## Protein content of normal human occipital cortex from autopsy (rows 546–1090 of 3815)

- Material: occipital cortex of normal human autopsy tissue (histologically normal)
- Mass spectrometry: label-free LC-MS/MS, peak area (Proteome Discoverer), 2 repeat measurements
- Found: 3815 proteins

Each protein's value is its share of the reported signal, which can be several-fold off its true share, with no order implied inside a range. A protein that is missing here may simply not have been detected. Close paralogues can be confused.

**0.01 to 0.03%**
Alanine--tRNA ligase, cytoplasmic (AARS1); Acetyl-CoA acetyltransferase, cytosolic (ACAT2); ATP-citrate synthase (ACLY); Long-chain-fatty-acid--CoA ligase 4 (ACSL4); Long-chain-fatty-acid--CoA ligase 5 (ACSL5); Long-chain-fatty-acid--CoA ligase 6 (ACSL6); Alpha-actinin-2 (ACTN2); Alpha-actinin-3 (ACTN3); Actin-related protein 2 (ACTR2); Acylphosphatase-2 (ACYP2); Disintegrin and metalloproteinase domain-containing protein 23 (ADAM23); Gamma-adducin (ADD3); Alcohol dehydrogenase class-3 (ADH5); Mitochondrial inner membrane m-AAA protease component AFG3L2 (AFG3L2); S-adenosylhomocysteine hydrolase-like protein 1 (AHCYL1); Adenosylhomocysteinase 3 (AHCYL2); Activator of 90 kDa heat shock protein ATPase homolog 1 (AHSA1); Aldo-keto reductase family 1 member B15 (AKR1B15); Aflatoxin B1 aldehyde reductase member 2 (AKR7A2); Aldehyde dehydrogenase 1A1 (ALDH1A1); Cytosolic 10-formyltetrahydrofolate dehydrogenase (ALDH1L1); Mitochondrial 10-formyltetrahydrofolate dehydrogenase (ALDH1L2).
4-trimethylaminobutyraldehyde dehydrogenase (ALDH9A1); Ankyrin-3 (ANK3); Ankyrin repeat domain-containing protein 26 (ANKRD26); Acidic leucine-rich nuclear phosphoprotein 32 family member A (ANP32A); AP-2 complex subunit sigma (AP2S1); AP-3 complex subunit beta-2 (AP3B2); Adipocyte plasma membrane-associated protein (APMAP); Apolipoprotein D (APOD); Apolipoprotein E (APOE); MICOS complex subunit MIC26 (APOO); ADP-ribosylation factor 3 (ARF3); ADP-ribosylation factor 5 (ARF5); ADP-ribosylation factor-like protein 6-interacting protein 1 (ARL6IP1); PRA1 family protein 3 (ARL6IP5); ADP-ribosylation factor-like protein 8A (ARL8A); ADP-ribosylation factor-like protein 8B (ARL8B); Actin-related protein 2/3 complex subunit 1A (ARPC1A); Actin-related protein 2/3 complex subunit 5-like protein (ARPC5L); Bifunctional purine biosynthesis protein ATIC (ATIC); Sarcoplasmic/endoplasmic reticulum calcium ATPase 1 (ATP2A1); ATP synthase F(1) complex subunit delta, mitochondrial (ATP5F1D); V-type proton ATPase subunit C 1 (ATP6V1C1).
V-type proton ATPase subunit D (ATP6V1D); V-type proton ATPase subunit E 1 (ATP6V1E1); V-type proton ATPase subunit F (ATP6V1F); Methylglutaconyl-CoA hydratase, mitochondrial (AUH); B-cell receptor-associated protein 31 (BCAP31); D-beta-hydroxybutyrate dehydrogenase, mitochondrial (BDH1); Basigin (BSG); Protein bassoon (BSN); Calcium-binding protein 39 (CAB39); Calcyclin-binding protein (CACYBP); Cell adhesion molecule 4 (CADM4); Calcium-dependent secretion activator 1 (CADPS); Calbindin (CALB1); Calreticulin (CALR); CaM kinase-like vesicle-associated protein (CAMKV); Calpain-1 catalytic subunit (CAPN1); F-actin-capping protein subunit alpha-1 (CAPZA1); F-actin-capping protein subunit beta (CAPZB); T-complex protein 1 subunit delta (CCT4); T-complex protein 1 subunit epsilon (CCT5); T-complex protein 1 subunit zeta-2 (CCT6B); T-complex protein 1 subunit eta (CCT7).
Hsp90 co-chaperone Cdc37 (CDC37); Cadherin-2 (CDH2); Claudin-11 (CLDN11); Clathrin light chain A (CLTA); Clavesin-1 (CLVS1); CB1 cannabinoid receptor-interacting protein 1 (CNRIP1); Contactin-associated protein-like 2 (CNTNAP2); Cytochrome c oxidase assembly factor 3 homolog, mitochondrial (COA3); Coronin-1A (CORO1A); Copine-2 (CPNE2); Copine-7 (CPNE7); Quinone oxidoreductase (CRYZ); Casein kinase II subunit alpha (CSNK2A1); Cystatin-C (CST3); Cystatin-B (CSTB); C-terminal-binding protein 1 (CTBP1); Catenin alpha-2 (CTNNA2); Catenin beta-1 (CTNNB1); NADH-cytochrome b5 reductase 3 (CYB5R3); Cytoplasmic FMR1-interacting protein 1 (CYFIP1); Cytoplasmic FMR1-interacting protein 2 (CYFIP2); CYFIP-related Rac1 interactor B (CYRIB).
Aspartate--tRNA ligase, cytoplasmic (DARS1); Drebrin (DBN1); Serine/threonine-protein kinase DCLK1 (DCLK1); Dynactin subunit 1 (DCTN1); D-dopachrome decarboxylase (DDT); Probable ATP-dependent RNA helicase DDX17 (DDX17); Probable ATP-dependent RNA helicase DDX5 (DDX5); ATP-dependent RNA helicase A (DHX9); Disks large homolog 1 (DLG1); Disks large homolog 2 (DLG2); Dematin (DMTN); DmX-like protein 2 (DMXL2); DnaJ homolog subfamily C member 5 (DNAJC5); Auxilin (DNAJC6); Dihydropyrimidinase-related protein 5 (DPYSL5); Dual specificity protein phosphatase 3 (DUSP3); Cytoplasmic dynein 1 light intermediate chain 2 (DYNC1LI2); Dynein light chain roadblock-type 1 (DYNLRB1); Delta(3,5)-Delta(2,4)-dienoyl-CoA isomerase, mitochondrial (ECH1); Elongation factor 1-delta (EEF1D); Elongation factor 1-gamma (EEF1G); Elongation factor 2 (EEF2).
EH domain-containing protein 1 (EHD1); EH domain-containing protein 3 (EHD3); Eukaryotic initiation factor 4A-III (EIF4A3); ELAV-like protein 2 (ELAVL2); ELAV-like protein 4 (ELAVL4); Enolase-phosphatase E1 (ENOPH1); Glycerophosphocholine cholinephosphodiesterase ENPP6 (ENPP6); Protein 4.1 (EPB41); Band 4.1-like protein 2 (EPB41L2); Epoxide hydrolase 1 (EPHX1); Epiplakin (EPPK1); Endoplasmic reticulum resident protein 29 (ERP29); S-formylglutathione hydrolase (ESD); Electron transfer flavoprotein subunit alpha, mitochondrial (ETFA); Fatty acid-binding protein 5 (FABP5); Oxaloacetate tautomerase FAHD1, mitochondrial (FAHD1); Phenylalanine--tRNA ligase beta subunit (FARSB); Fatty acid synthase (FASN); Mitochondrial fission 1 protein (FIS1); Peptidyl-prolyl cis-trans isomerase FKBP2 (FKBP2); Peptidyl-prolyl cis-trans isomerase FKBP4 (FKBP4); Fructosamine-3-kinase (FN3K).
FXYD domain-containing ion transport regulator 7 (FXYD7); Gamma-aminobutyric acid receptor subunit beta-1 (GABRB1); Neutral alpha-glucosidase AB (GANAB); Glyceraldehyde-3-phosphate dehydrogenase, testis-specific (GAPDHS); GAS2-like protein 1 (GAS2L1); Glutamine amidotransferase-like class 1 domain-containing protein 3B, mitochondrial (GATD3B); Guanine deaminase (GDA); Ganglioside-induced differentiation-associated protein 1 (GDAP1); Glutaminase liver isoform, mitochondrial (GLS2); Guanine nucleotide-binding protein subunit alpha-11 (GNA11); Guanine nucleotide-binding protein subunit beta-5 (GNB5); Guanine nucleotide-binding protein G(I)/G(S)/G(O) subunit gamma-3 (GNG3); Guanine nucleotide-binding protein G(I)/G(S)/G(O) subunit gamma-7 (GNG7); Glucosamine-6-phosphate deaminase 1 (GNPDA1); Glucosamine-6-phosphate deaminase 2 (GNPDA2); Glutathione peroxidase 1 (GPX1); Histone H1.0 (H1-0); Putative histone H2B type 2-D (H2BC19P); Trifunctional enzyme subunit alpha, mitochondrial (HADHA); Trifunctional enzyme subunit beta, mitochondrial (HADHB); Hydroxyacylglutathione hydrolase, mitochondrial (HAGH); Haloacid dehalogenase-like hydrolase domain-containing protein 2 (HDHD2).
Hepatic and glial cell adhesion molecule (HEPACAM); 3-hydroxyisobutyrate dehydrogenase, mitochondrial (HIBADH); High mobility group protein B1 (HMGB1); Heterogeneous nuclear ribonucleoprotein A3 (HNRNPA3); Heterogeneous nuclear ribonucleoprotein D-like (HNRNPDL); Heterogeneous nuclear ribonucleoprotein H3 (HNRNPH3); Heterogeneous nuclear ribonucleoprotein M (HNRNPM); Heterogeneous nuclear ribonucleoprotein R (HNRNPR); Heterogeneous nuclear ribonucleoprotein U (HNRNPU); Neuron-specific calcium-binding protein hippocalcin (HPCA); Hippocalcin-like protein 1 (HPCAL1); Hippocalcin-like protein 4 (HPCAL4); Haptoglobin-related protein (HPR); Hypoxanthine-guanine phosphoribosyltransferase (HPRT1); GTPase HRas (HRAS); Peroxisomal multifunctional enzyme type 2 (HSD17B4); Isocitrate dehydrogenase [NAD] subunit beta, mitochondrial (IDH3B); Immunoglobulin heavy constant alpha 1 (IGHA1); Immunoglobulin heavy constant gamma 3 (IGHG3); Immunoglobulin kappa constant (IGKC); Interleukin enhancer-binding factor 2 (ILF2); Inositol polyphosphate 1-phosphatase (INPP1).
Isochorismatase domain-containing protein 2 (ISOC2); Junction plakoglobin (JUP); Kelch repeat and BTB domain-containing protein 11 (KBTBD11); Potassium voltage-gated channel subfamily A member 1 (KCNA1); Potassium voltage-gated channel subfamily A member 2 (KCNA2); Potassium voltage-gated channel subfamily A member 4 (KCNA4); Far upstream element-binding protein 2 (KHSRP); Uncharacterized protein KIAA0513 (KIAA0513); Kinesin heavy chain isoform 5A (KIF5A); Kinesin heavy chain isoform 5C (KIF5C); Keratin, type II cytoskeletal 73 (KRT73); Neural cell adhesion molecule L1 (L1CAM); Mitochondrial proton/calcium exchanger protein (LETM1); Leucine-rich glioma-inactivated protein 1 (LGI1); Protein lin-7 homolog A (LIN7A); Protein lin-7 homolog C (LIN7C); Lamin-B2 (LMNB2); Leucine-rich repeat-containing protein 59 (LRRC59); Amine oxidase [flavin-containing] B (MAOB); Microtubule-associated protein 1 light chain 3 alpha (MAP1LC3A); Dual specificity mitogen-activated protein kinase kinase 1 (MAP2K1); Dual specificity mitogen-activated protein kinase kinase 2 (MAP2K2).
Microtubule-associated protein RP/EB family member 2 (MAPRE2); Myristoylated alanine-rich C-kinase substrate (MARCKS); Moesin (MSN); Myotrophin (MTPN); Myosin-10 (MYH10); Myosin-9 (MYH9); Myosin regulatory light chain 12A (MYL12A); Myosin light chain 6B (MYL6B); Unconventional myosin-Va (MYO5A); Nucleosome assembly protein 1-like 1 (NAP1L1); Gamma-soluble NSF attachment protein (NAPG); NAD(P)H-hydrate epimerase (NAXE); Neurocalcin-delta (NCALD); Neural cell adhesion molecule 2 (NCAM2); Nucleolin (NCL); Protein NDRG4 (NDRG4); NADH dehydrogenase [ubiquinone] 1 alpha subcomplex subunit 13 (NDUFA13); NADH dehydrogenase [ubiquinone] 1 alpha subcomplex subunit 6 (NDUFA6); NADH dehydrogenase [ubiquinone] 1 alpha subcomplex subunit 7 (NDUFA7); NADH dehydrogenase [ubiquinone] 1 alpha subcomplex subunit 8 (NDUFA8); NADH dehydrogenase [ubiquinone] 1 beta subcomplex subunit 1 (NDUFB1); NADH dehydrogenase [ubiquinone] 1 beta subcomplex subunit 10 (NDUFB10).
NADH dehydrogenase [ubiquinone] 1 beta subcomplex subunit 9 (NDUFB9); NADH dehydrogenase [ubiquinone] 1 subunit C2 (NDUFC2); NADH dehydrogenase [ubiquinone] iron-sulfur protein 5 (NDUFS5); NADH dehydrogenase [ubiquinone] iron-sulfur protein 6, mitochondrial (NDUFS6); NADH dehydrogenase [ubiquinone] iron-sulfur protein 8, mitochondrial (NDUFS8); Na(+)/H(+) exchange regulatory cofactor NHE-RF1 (NHERF1); Protein NipSnap homolog 1 (NIPSNAP1); Putative nucleoside diphosphate kinase (NME2P1); GTPase NRas (NRAS); Neurotrimin (NTM); Nuclear transport factor 2 (NUTF2); 2-oxoglutarate dehydrogenase complex component E1 (OGDH); 2-oxoglutarate dehydrogenase-like, mitochondrial (OGDHL); Oligodendrocyte-myelin glycoprotein (OMG); Dynamin-like GTPase OPA1, mitochondrial (OPA1); Opioid-binding protein/cell adhesion molecule (OPCML); Oxidation resistance protein 1 (OXR1); Protein disulfide-isomerase (P4HB); Polyadenylate-binding protein 1 (PABPC1); Platelet-activating factor acetylhydrolase IB subunit beta (PAFAH1B1); Platelet-activating factor acetylhydrolase IB subunit alpha1 (PAFAH1B3); Bifunctional phosphoribosylaminoimidazole carboxylase/phosphoribosylaminoimidazole succinocarboxamide synthetase (PAICS).
Serine/threonine-protein kinase PAK 1 (PAK1); Paralemmin-1 (PALM); Pyruvate carboxylase, mitochondrial (PC); Poly(rC)-binding protein 4 (PCBP4); Propionyl-CoA carboxylase beta chain, mitochondrial (PCCB); Prenylcysteine oxidase 1 (PCYOX1); Programmed cell death protein 6 (PDCD6); Programmed cell death 6-interacting protein (PDCD6IP); Protein disulfide-isomerase A6 (PDIA6); Chronophin (PDXP); Astrocytic phosphoprotein PEA-15 (PEA15); Prefoldin subunit 4 (PFDN4); ATP-dependent 6-phosphofructokinase, liver type (PFKL); 6-phosphogluconate dehydrogenase, decarboxylating (PGD); Phytanoyl-CoA hydroxylase-interacting protein (PHYHIP); Phytanoyl-CoA hydroxylase-interacting protein-like (PHYHIPL); Peptidyl-prolyl cis-trans isomerase NIMA-interacting 1 (PIN1); Phosphatidylinositol 5-phosphate 4-kinase type-2 beta (PIP4K2B); 1-phosphatidylinositol 4,5-bisphosphate phosphodiesterase beta-1 (PLCB1); Inorganic pyrophosphatase (PPA1); Peptidyl-prolyl cis-trans isomerase B (PPIB); Serine/threonine-protein phosphatase PP1-alpha catalytic subunit (PPP1CA).
Serine/threonine-protein phosphatase PP1-beta catalytic subunit (PPP1CB); Serine/threonine-protein phosphatase PP1-gamma catalytic subunit (PPP1CC); Protein phosphatase 1 regulatory subunit 14A (PPP1R14A); Serine/threonine-protein phosphatase 2A 65 kDa regulatory subunit A beta isoform (PPP2R1B); Calcineurin subunit B type 1 (PPP3R1); Palmitoyl-protein thioesterase 1 (PPT1); PRA1 family protein 2 (PRAF2); Peroxiredoxin-4 (PRDX4); Prolyl endopeptidase (PREP); cAMP-dependent protein kinase catalytic subunit alpha (PRKACA); cAMP-dependent protein kinase catalytic subunit beta (PRKACB); cAMP-dependent protein kinase type II-alpha regulatory subunit (PRKAR2A); Protein kinase C beta type (PRKCB); Protein kinase C gamma type (PRKCG); Peripherin (PRPH); Peroxiredoxin-like 2A (PRXL2A); Phosphoserine aminotransferase (PSAT1); Serine/threonine-protein phosphatase 2A activator (PTPA); Ras-related protein Rab-11B (RAB11B); Ras-related protein Rab-13 (RAB13); Ras-related protein Rab-18 (RAB18); Ras-related protein Rab-5A (RAB5A).
Ras-related protein Rab-5B (RAB5B); Ras-related protein Rab-5C (RAB5C); Small ribosomal subunit protein RACK1 (RACK1); Ras-related protein Ral-A (RALA); Ras-related protein Rap-1A (RAP1A); Ras-related protein Rap-1b (RAP1B); Ras-related protein Rap-1b-like protein (RAP1BL); Rap1 GTPase-GDP dissociation stimulator 1 (RAP1GDS1); Radixin (RDX); Regulator of G-protein signaling 6 (RGS6); Regulator of G-protein signaling 7 (RGS7); Rho-related GTP-binding protein RhoB (RHOB); Rho-related GTP-binding protein RhoG (RHOG); RIMS-binding protein 2 (RIMBP2); Rabphilin-3A (RPH3A); Large ribosomal subunit protein uL11 (RPL12); Large ribosomal subunit protein eL22 (RPL22); Large ribosomal subunit protein eL8 (RPL7A); Large ribosomal subunit protein uL10 (RPLP0); Small ribosomal subunit protein eS25 (RPS25); Small ribosomal subunit protein uS3 (RPS3); Small ribosomal subunit protein uS7 (RPS5).
Small ribosomal subunit protein uS2 (RPSA); Reticulon-3 (RTN3); Protein RUFY3 (RUFY3); Sorting and assembly machinery component 50 homolog (SAMM50); Serine--tRNA ligase, cytoplasmic (SARS1); Secretory carrier-associated membrane protein 1 (SCAMP1); Saccharopine dehydrogenase-like oxidoreductase (SCCPDH); Succinate dehydrogenase [ubiquinone] iron-sulfur subunit, mitochondrial (SDHB); Methanethiol oxidase (SELENBP1); Septin-9 (SEPTIN9); Protein SET (SET); Adapter SH3BGRL (SH3BGRL); Endophilin-B2 (SH3GLB2); Solute carrier family 12 member 7 (SLC12A7); Vesicular glutamate transporter 2 (SLC17A6); Vesicular glutamate transporter 1 (SLC17A7); Mitochondrial glutamate carrier 2 (SLC25A18); Mitochondrial glutamate carrier 1 (SLC25A22); Electrogenic sodium bicarbonate cotransporter 1 (SLC4A4); Sodium- and chloride-dependent GABA transporter 1 (SLC6A1); SRA stem-loop-interacting RNA-binding protein, mitochondrial (SLIRP); Spectrin beta chain, erythrocytic (SPTB).
Spectrin beta chain, non-erythrocytic 2 (SPTBN2); Serine/arginine-rich splicing factor 3 (SRSF3); Syntaxin-7 (STX7); Synaptic vesicle glycoprotein 2A (SV2A); Synaptic vesicle glycoprotein 2B (SV2B); Heterogeneous nuclear ribonucleoprotein Q (SYNCRIP); Synaptogyrin-3 (SYNGR3); Mitochondrial import inner membrane translocase subunit Tim13 (TIMM13); Mitochondrial import inner membrane translocase subunit Tim8 A (TIMM8A); Voltage-gated monoatomic cation channel TMEM109 (TMEM109); Tropomodulin-2 (TMOD2); Toll-interacting protein (TOLLIP); Mitochondrial import receptor subunit TOM70 (TOMM70); Tumor protein D52 (TPD52); Tripeptidyl-peptidase 1 (TPP1); Tubulin polymerization-promoting protein family member 3 (TPPP3); Tripartite motif-containing protein 2 (TRIM2); TSC22 domain family protein 1 (TSC22D1); Thioredoxin (TXN); Ubiquitin-conjugating enzyme E2 D3 (UBE2D3); Ubiquitin-conjugating enzyme E2 L3 (UBE2L3); Ubiquitin-conjugating enzyme E2 L5 (UBE2L5).
NEDD8-conjugating enzyme Ubc12 (UBE2M); Ubiquitin-conjugating enzyme E2 variant 1 (UBE2V1); Ubiquitin-conjugating enzyme E2 variant 2 (UBE2V2); UTP--glucose-1-phosphate uridylyltransferase (UGP2); Cytochrome b-c1 complex subunit 7 (UQCRB); Cytochrome b-c1 complex subunit 6, mitochondrial (UQCRH); Ubiquitin carboxyl-terminal hydrolase 5 (USP5); Vesicle-associated membrane protein 1 (VAMP1); Vesicle-associated membrane protein-associated protein A (VAPA); Vacuolar protein sorting-associated protein 29 (VPS29); Vacuolar protein sorting-associated protein 35 (VPS35); X-ray repair cross-complementing protein 5 (XRCC5).

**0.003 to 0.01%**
Alpha-2-macroglobulin (A2M); AP2-associated protein kinase 1 (AAK1); Palmitoyl-protein thioesterase ABHD10, mitochondrial (ABHD10); 3-ketoacyl-CoA thiolase, peroxisomal (ACAA1); Fatty acid CoA ligase Acsl3 (ACSL3); Disintegrin and metalloproteinase domain-containing protein 22 (ADAM22); Acylglycerol kinase, mitochondrial (AGK); A-kinase anchor protein 12 (AKAP12); Annexin A2 (ANXA2); AP-3 complex subunit delta-1 (AP3D1); ADP-ribosylation factor-like protein 3 (ARL3); Isoaspartyl peptidase/L-asparaginase (ASRGL1); Phospholipid-transporting ATPase IA (ATP8A1); Breast carcinoma-amplified sequence 1 (BCAS1); Biliverdin reductase A (BLVRA); Calcium-binding protein 39-like (CAB39L); Voltage-dependent calcium channel subunit alpha-2/delta-1 (CACNA2D1); Calcium-dependent secretion activator 2 (CADPS2); Calretinin (CALB2).
Calpain small subunit 1 (CAPNS1); Calpain small subunit 2 (CAPNS2); Cyclin-dependent kinase 1 (CDK1); Cyclin-dependent kinase 14 (CDK14); Cyclin-dependent kinase 15 (CDK15); Cyclin-dependent kinase 18 (CDK18); Cyclin-dependent kinase 2 (CDK2); Cyclin-dependent kinase 4 (CDK4); Cyclin-dependent kinase 5 (CDK5); Cyclin-dependent kinase 6 (CDK6); Cyclin-dependent kinase 9 (CDK9); Cysteine and histidine-rich domain-containing protein 1 (CHORDC1); CLIP-associating protein 1 (CLASP1); CLIP-associating protein 2 (CLASP2); Contactin-2 (CNTN2); COP9 signalosome complex subunit 6 (COPS6); Cytochrome c oxidase subunit 7A2-like, mitochondrial (COX7A2L); Copine-4 (CPNE4); Copine-5 (CPNE5).
Cysteine-rich protein 2 (CRIP2); Cytochrome b5 type B (CYB5B); Acyl-CoA-binding protein (DBI); ATP-dependent RNA helicase DDX1 (DDX1); Spliceosome RNA helicase DDX39B (DDX39B); ATP-dependent RNA helicase DDX3X (DDX3X); Dystonin (DST); Dynein light chain Tctex-type 3 (DYNLT3); EF-hand domain-containing protein D2 (EFHD2); ELAV-like protein 3 (ELAVL3); Elongin-B (ELOB); Epsin-1 (EPN1); Ermin (ERMN); Extended synaptotagmin-1 (ESYT1); Exocyst complex component 3-like protein 4 (EXOC3L4); Phenylalanine--tRNA ligase alpha subunit (FARSA); Fibrinogen alpha chain (FGA); Fibroblast growth factor receptor 3 (FGFR3); Fibroblast growth factor receptor 4 (FGFR4).
Filamin-A (FLNA); FXYD domain-containing ion transport regulator 6 (FXYD6); Gamma-aminobutyric acid receptor-associated protein-like 2 (GABARAPL2); Gamma-aminobutyric acid receptor subunit beta-2 (GABRB2); Gamma-aminobutyric acid receptor subunit beta-3 (GABRB3); Glycine cleavage system H protein, mitochondrial (GCSH); ARF GTPase-activating protein GIT1 (GIT1); Gap junction alpha-1 protein (GJA1); Lactoylglutathione lyase (GLO1); Glyoxalase domain-containing protein 4 (GLOD4); Glycerol-3-phosphate dehydrogenase 1-like protein (GPD1L); G-protein coupled receptor 37-like 1 (GPR37L1); Growth factor receptor-bound protein 2 (GRB2); Histone H1.1 (H1-1); Histone H1.10 (H1-10); Histone H1t (H1-6); Very-long-chain (3R)-3-hydroxyacyl-CoA dehydratase 3 (HACD3); Hydroxyacyl-coenzyme A dehydrogenase, mitochondrial (HADH); Hyaluronan and proteoglycan link protein 1 (HAPLN1).
Hyaluronan and proteoglycan link protein 4 (HAPLN4); Adenosine 5'-monophosphoramidase HINT3 (HINT3); Heterogeneous nuclear ribonucleoprotein F (HNRNPF); Heterochromatin protein 1-binding protein 3 (HP1BP3); Immunoglobulin heavy constant gamma 2 (IGHG2); Potassium voltage-gated channel subfamily A member 6 (KCNA6); Voltage-gated potassium channel subunit beta-2 (KCNAB2); 3-ketodihydrosphingosine reductase (KDSR); KH domain-containing, RNA-binding, signal transduction-associated protein 3 (KHDRBS3); Kinesin-1 heavy chain (KIF5B); Importin subunit beta-1 (KPNB1); Lysosome-associated membrane glycoprotein 2 (LAMP2); Galectin-related protein (LGALSL); Phospholysine phosphohistidine inorganic pyrophosphate phosphatase (LHPP); Prelamin-A/C (LMNA); Leucine-rich PPR motif-containing protein, mitochondrial (LRPPRC); Lymphocyte antigen 6H (LY6H); Core histone macro-H2A.1 (MACROH2A1); Dual specificity mitogen-activated protein kinase kinase 4 (MAP2K4).
Microtubule-associated protein 4 (MAP4); S-adenosylmethionine synthase isoform type-2 (MAT2A); MICOS complex subunit MIC13 (MICOS13); Ras-related protein M-Ras (MRAS); Metallothionein-3 (MT3); C-1-tetrahydrofolate synthase, cytoplasmic (MTHFD1); Myosin-14 (MYH14); N-acetylneuraminate-9-phosphate synthase (NANS); Nucleosome assembly protein 1-like 4 (NAP1L4); Neutral cholesterol ester hydrolase 1 (NCEH1); NADH dehydrogenase [ubiquinone] 1 alpha subcomplex subunit 11 (NDUFA11); NADH dehydrogenase [ubiquinone] 1 beta subcomplex subunit 11, mitochondrial (NDUFB11); NADH dehydrogenase [ubiquinone] 1 beta subcomplex subunit 7 (NDUFB7); NADH dehydrogenase [ubiquinone] 1 beta subcomplex subunit 8, mitochondrial (NDUFB8); NADH dehydrogenase [ubiquinone] iron-sulfur protein 4, mitochondrial (NDUFS4); Nectin-1 (NECTIN1); Ubiquitin-like protein NEDD8 (NEDD8); RNA-binding protein Nova-1 (NOVA1); Neuronal pentraxin-1 (NPTX1).
NSFL1 cofactor p47 (NSFL1C); Cleavage and polyadenylation specificity factor subunit 5 (NUDT21); Diphosphoinositol polyphosphate phosphohydrolase 1 (NUDT3); Obg-like ATPase 1 (OLA1); Alpha-1-acid glycoprotein 1 (ORM1); Polyadenylate-binding protein 4 (PABPC4); Serine/threonine-protein kinase PAK 2 (PAK2); Serine/threonine-protein kinase PAK 3 (PAK3); Prefoldin subunit 1 (PFDN1); Prefoldin subunit 2 (PFDN2); 6-phosphogluconolactonase (PGLS); Phosphatidylinositol transfer protein alpha isoform (PITPNA); Phosphatidylinositol transfer protein beta isoform (PITPNB); Phospholipid phosphatase 3 (PLPP3); Pyridoxine-5'-phosphate oxidase (PNPO); Protein phosphatase 1 regulatory subunit 7 (PPP1R7); Prolyl endopeptidase-like (PREPL); Proteasome subunit alpha type-1 (PSMA1); Proteasome subunit alpha type-4 (PSMA4).
Proteasome subunit alpha type-5 (PSMA5); Proteasome subunit alpha type-6 (PSMA6); Proteasome subunit alpha type-7 (PSMA7); Proteasome subunit alpha-type 8 (PSMA8); Paraspeckle component 1 (PSPC1); Rab GTPase-binding effector protein 1 (RABEP1); UV excision repair protein RAD23 homolog B (RAD23B); Ran-specific GTPase-activating protein (RANBP1); Ras-related protein Rap-2a (RAP2A); Ras-related protein Rap-2b (RAP2B); RNA-binding motif protein, X chromosome (RBMX); RNA binding motif protein, X-linked-like-1 (RBMXL1); Large ribosomal subunit protein uL1 (RPL10A); Large ribosomal subunit protein eL14 (RPL14); Large ribosomal subunit protein uL15 (RPL27A); Large ribosomal subunit protein eL29 (RPL29); Large ribosomal subunit protein uL4 (RPL4); Large ribosomal subunit protein uL18 (RPL5); Large ribosomal subunit protein eL6 (RPL6).
Small ribosomal subunit protein uS13 (RPS18); Small ribosomal subunit protein uS10 (RPS20); Small ribosomal subunit protein eS1 (RPS3A); Small ribosomal subunit protein eS8 (RPS8); Small ribosomal subunit protein uS4 (RPS9); Protein S100-A6 (S100A6); Secretory carrier-associated membrane protein 5 (SCAMP5); Protein SCO1 homolog, mitochondrial (SCO1); Short coiled-coil protein (SCOC); Sideroflexin-3 (SFXN3); SH3-containing GRB2-like protein 3-interacting protein 1 (SGIP1); Small glutamine-rich tetratricopeptide repeat-containing protein alpha (SGTA); SH3 domain-binding glutamic acid-rich-like protein 2 (SH3BGRL2); Solute carrier family 2, facilitated glucose transporter member 1 (SLC2A1); Spermine synthase (SMS); Signal recognition particle 9 kDa protein (SRP9); Synapsin-3 (SYN3); Synaptopodin (SYNPO); Tubulin-specific chaperone A (TBCA).
Tubulin-folding cofactor B (TBCB); Mitochondrial import inner membrane translocase subunit Tim9 (TIMM9); Transmembrane protein 205 (TMEM205); Thymosin beta-10 (TMSB10); Troponin C, skeletal muscle (TNNC2); Protein tweety homolog 1 (TTYH1); Thioredoxin domain-containing protein 17 (TXNDC17); Valine--tRNA ligase (VARS1); WD repeat-containing protein 47 (WDR47); X-ray repair cross-complementing protein 6 (XRCC6).